# Chaetomium thermophilum CTHT_0038490 (Translocation protein SEC62)

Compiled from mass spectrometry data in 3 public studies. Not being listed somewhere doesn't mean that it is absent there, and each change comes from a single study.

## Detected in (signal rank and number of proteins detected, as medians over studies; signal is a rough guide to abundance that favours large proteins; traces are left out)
mycelium  no. 1100 of 3700 (1 study)
cultured cells  no. 1700 of 5000 (1 study)

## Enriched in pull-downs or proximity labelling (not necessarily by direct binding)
SND3-TwinStrep/CCDC47-FLAG pull-down vs wild-type control pull-down, in anti-FLAG pull-downs from Chaetomium thermophilum membranes: 2.6x (n=4)
SND3-TwinStrep/CCDC47-FLAG pull-down vs wild-type control pull-down, both in the ribosome-pellet fraction, in ribosome-pellet fraction of anti-FLAG pull-downs from Chaetomium thermophilum membranes: 2.6x (n=4)